Title: YSL6 – Probable metal-nicotianamine transporter YSL6 in Oryza sativa

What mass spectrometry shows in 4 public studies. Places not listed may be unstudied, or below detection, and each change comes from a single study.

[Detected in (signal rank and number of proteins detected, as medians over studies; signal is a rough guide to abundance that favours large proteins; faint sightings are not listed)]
* leaf (Oryza sativa with Magnaporthe oryzae)  rank 1500 of 2300 (1 study)
* leaf  rank 2900 of 5200 (4 studies, 540 to 4900)
* seed  rank 3900 of 6000 (1 study)